hda-2 Putative histone deacetylase 2 in Caenorhabditis elegans [Q09440]

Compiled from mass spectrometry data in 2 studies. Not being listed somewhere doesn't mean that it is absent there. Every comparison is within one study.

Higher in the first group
adult day 12 vs adult day 2, both control RNAi, in whole adult Caenorhabditis elegans worms fed E. coli HT115: 2.8x (n=5)

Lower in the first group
tif-1A RNAi vs control RNAi at adult day 12, in whole adult Caenorhabditis elegans worms fed E. coli HT115: 2.4x (n=5)

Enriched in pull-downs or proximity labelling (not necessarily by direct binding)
DAF-16::TurboID pull-down vs control line pull-down, wild-type background, in streptavidin pull-downs of biotinylated proteins from whole Caenorhabditis elegans animals: quantified only in DAF-16 wild type (n=3)